**Zmym3 – Zinc finger MYM-type protein 3 in Mus musculus**

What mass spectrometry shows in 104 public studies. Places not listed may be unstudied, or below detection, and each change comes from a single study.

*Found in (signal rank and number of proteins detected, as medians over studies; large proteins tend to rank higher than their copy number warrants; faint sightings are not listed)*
  cortical GFP-negative cells [no. 440 of 4700 (1 study)]
  embryo head [no. 1600 of 7400 (1 study)]
  primary neurons [no. 1900 of 9200 (1 study)]
  B cells [no. 1800 of 7500 (1 study)]
  granulosa cells [no. 1300 of 3200 (1 study)]
  spermatogonia [no. 2000 of 5900 (2 studies, 1300 to 2600)]
  cortical neurons (Mus musculus with West Nile virus) [no. 2000 of 4800 (1 study)]
  midbrain [no. 2300 of 5100 (1 study)]
  blood progenitor cells [no. 2900 of 8300 (1 study)]
  cortex [no. 2200 of 4200 (1 study)]
  activated splenocytes [no. 2400 of 5000 (1 study)]
  skin fibroblasts [no. 2600 of 5400 (1 study)]
  preCFU-E bone marrow progenitors [no. 2500 of 4400 (1 study)]
  preMegE bone marrow progenitors [no. 2400 of 4200 (1 study)]
  Th2 cells [no. 3200 of 7200 (2 studies, 2500 to 4000)]
  striatum [no. 3200 of 7000 (2 studies, 2300 to 4100)]
  cortical neurons [no. 2900 of 5500 (4 studies, 1900 to 4100)]
  embryonic stem cells [no. 3200 of 6600 (10 studies, middle half 2600 to 3800)]
  somites [no. 3500 of 7500 (1 study)]
  ovary [no. 3400 of 6900 (2 studies, 3000 to 3800)]
  neocortex [no. 3000 of 5100 (1 study)]
  bone marrow inflammatory monocytes [no. 3400 of 6700 (1 study)]
  anterior presomitic mesoderm [no. 3700 of 7500 (1 study)]
  retina [no. 3700 of 7700 (1 study)]
  cerebral cortex [no. 3600 of 6800 (3 studies, 1800 to 5500)]
  posterior presomitic mesoderm [no. 3900 of 7400 (1 study)]
  forebrain excitatory neurons [no. 3100 of 4700 (1 study)]
  neuroblastoma tumor [no. 4200 of 8200 (2 studies, 3400 to 5000)]
  embryonic fibroblasts [no. 4200 of 7700 (3 studies, 600 to 4400)]
  pancreatic cancer cells [no. 4000 of 7100 (1 study)]
  Ba/F3 cells [no. 3300 of 4900 (1 study)]
  lymph node T cells [no. 4000 of 7000 (1 study)]
  mini-oocytes [no. 3900 of 6000 (1 study)]
  T cells [no. 4300 of 6800 (2 studies, 3800 to 4800)]
  hippocampus [no. 4500 of 7300 (5 studies, 3000 to 5100)]
  thalamus [no. 5000 of 8800 (1 study)]
  microglia [no. 4500 of 7000 (3 studies, 2600 to 6200)]
  MH22a cells [no. 4300 of 6300 (1 study)]
  pluripotent stem cells [no. 4600 of 7000 (1 study)]
  brain [no. 5000 of 7800 (5 studies, 3100 to 6100)]
  CD4+ T cells [no. 4800 of 7400 (3 studies, 4200 to 5100)]
  forebrain [no. 4900 of 7600 (1 study)]
  spermatocytes [no. 4800 of 7000 (1 study)]
  thymus [no. 5200 of 8000 (1 study)]
  testis [no. 5500 of 8900 (2 studies, 3900 to 7100)]
  CD8+ T cells [no. 5200 of 7900 (1 study)]
  fibroblasts [no. 5300 of 7900 (1 study)]
  IMG microglial cells [no. 5100 of 7300 (1 study)]
  glomeruli [no. 5900 of 9700 (1 study)]
  hepatoma cells [no. 5800 of 8600 (1 study)]
  lung [no. 6400 of 9700 (1 study)]
  liver [no. 7100 of 11000 (1 study)]

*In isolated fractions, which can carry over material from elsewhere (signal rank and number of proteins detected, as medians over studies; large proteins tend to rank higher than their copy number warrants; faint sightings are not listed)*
  embryonic stem cells, chromatin [no. 920 of 5700 (2 studies, 860 to 980)]
  embryonic stem cells, nucleus [no. 830 of 3100 (1 study)]

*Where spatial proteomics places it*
  nuclear chromatin [E14TG2a cells]
  chromatin [E14TG2a cells]

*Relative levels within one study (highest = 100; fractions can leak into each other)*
  brain 100, liver 42, kidney 34
  fractions of neural stem cells: nucleus 100, whole 26, cytosol 11

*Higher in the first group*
  mouse E14Tg2a embryonic stem cells; 2iL to serum/LIF for 1 day vs 2iL: quantified only in SL day 1 (n=3)
  primary hepatocytes isolated from mouse liver, cultured; Lrrc58 siRNA A vs scramble siRNA: 1.9x (n=5)
  mouse MH22a hepatoma cells; tirapazamine-resistant subline (kept in 5 µM tirapazamine) vs parental line: 1.3x (n=3)
  CD11b-positive microglia isolated from cerebrum of mice; APP NL-G-F knock-in vs wild type, 12 months old: 11x (n=3)
  sorted male germ cells from mouse testis; zygotene vs leptotene spermatocytes: 1.8x (n=3)

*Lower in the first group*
  B cells purified from lymph nodes of adult C57BL/6 mice; anti-IgM + anti-CD40 (40 h) vs naive: 1.8x (n=3)
  brain of C57BL/6J mice; 4 weeks vs 1 week of age: 3x (n=9)
  CD8+ T cells from wild-type mice; CD3/CD28 stimulation for 48 h vs not stimulated, Foxk1 knockout: 1.6x (n=4)
  EpCAM+ colonic epithelial cells sorted from distal colon of C57BL/6 mice; C. rodentium-attached vs non-attached cells, wild-type infection at 6 dpi: 1.7x (n=3)
  mouse embryonic fibroblasts and early iPSC colonies during reprogramming with Yamanaka factors; day 3 vs day 0 of reprogramming, CYLD-deficient: 2.1x (n=3)
  mouse embryonic stem cells (E14TG2a) differentiated towards epiblast-like cells; 48 h of epiblast-like cell induction vs untreated: 2.5x (n=4)
  mouse embryonic stem cells (E14TG2a) differentiated towards epiblast-like cells; 72 h of epiblast-like cell induction vs untreated: 3x (n=4)
  female 1.8 XX mouse embryonic stem cells; XO vs XX wild type: 2.3x (n=6)
  mouse embryonic stem cell-derived gastruloids; 72 h vs 0 h: quantified only in 0 h (n=3)
  immortalized adult-derived mouse microglial (IMG) cells; LPS (24 h) vs untreated, in Kdm5b knockout cells: 1.7x (n=3)
  kidney of C57BL/6J mice; 4 weeks vs 1 week of age: 1.9x (n=10)
  livers of adult female mice after 24 h fasting; hepatocyte Tsc1 knockout with RagA GTP vs wild type: 1.3x (n=4)
  cultured primary mouse mast cells; IgE, IL-4 and IL-33 vs untreated: 2x (n=4)
  oocytes isolated from mouse ovaries; postnatal day 15 vs day 10: 3.9x (n=6)
  sorted male germ cells from mouse testis; early pachytene vs zygotene spermatocytes: 2.8x (n=3)

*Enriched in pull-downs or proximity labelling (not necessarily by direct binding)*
  streptavidin pull-downs from mouse embryonic stem cells stably expressing BirA* fusion proteins; BirA*-LSD1 pull-down vs BirA*-NLS, before retinoic acid: 110x (n=4)
  streptavidin pull-downs from mouse embryonic stem cells stably expressing BirA* fusion proteins; BirA*-LSD1 pull-down vs BirA*-NLS, retinoic acid for 24 h: 92x (n=4)
  streptavidin pull-downs from mouse embryonic stem cells stably expressing BirA* fusion proteins; BirA*-LSD1 pull-down vs BirA*-NLS, retinoic acid for 66 h: 71x (n=4)
  streptavidin pull-downs after antibody-targeted ProtA-Turbo biotinylation in mouse embryonic stem cells; H3K9me3-targeted ProtA-Turbo vs IgG-targeted control, in Suv39h wild-type cells: 4.7x (n=2)
  streptavidin pull-downs after antibody-targeted ProtA-Turbo biotinylation in mouse embryonic stem cells; H3K9me3-targeted ProtA-Turbo vs IgG-targeted control, in Suv39h1/2 double knockout cells: 3.8x (n=3)
  streptavidin pull-downs from mouse embryonic stem cells; ADNP-Avi-3xFLAG pull-down vs untagged control: quantified only in ADNP bait (n=3)
  anti-FLAG pull-downs from Hdac1/2 double-knockout mouse embryonic stem cells; wild-type HDAC1-Flag pull-down vs no-rescue control pull-down: quantified only in HDAC1 WT (n=4)
  tag pull-downs from mouse embryonic stem cells; ADNP-3xFLAG-V5 pull-down vs untagged parental control: quantified only in ADNP WT (n=3)
  GFP-trap pull-downs from mouse embryonic stem cells carrying inducible TELS1-V5-GFP; TELS1-V5-GFP induced pull-down vs uninduced control pull-down: quantified only in TELS1 induced (n=2)

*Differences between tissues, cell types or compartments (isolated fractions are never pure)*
  Mus musculus; GFP-positive interneurons vs GFP-negative cells, both sham: 1.7x lower (n=6)
  Mus musculus; kidney vs brain: 3x lower (n=2)
  Mus musculus liver; pericentric heterochromatin vs whole nuclei, liver: 12x higher (n=3)
  Mus musculus; liver vs brain: 2.4x lower (n=2)
  mouse neural stem cells; nucleus vs whole cell input: 3.8x higher (n=4)
  mouse neural stem cells; nucleus vs cytosol: 9x higher (n=4)

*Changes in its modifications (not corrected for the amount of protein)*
  S192 phosphorylation (Q9JLM4): mouse embryonic stem cells (E14TG2a) differentiated towards epiblast-like cells; 72 h of epiblast-like cell induction vs untreated: quantified only in 0 min (n=4)
  S958 and/or S961 phosphorylation (Q9JLM4): mouse Ba/F3 pro-B cells expressing JAK2; EPO vs untreated, wild-type JAK2: quantified only in WT untreated (n=4)
  S958 and/or S961 phosphorylation (Q9JLM4): mouse embryonic stem cells (E14TG2a) differentiated towards epiblast-like cells; 72 h of epiblast-like cell induction vs untreated: 5.3x lower (n=4)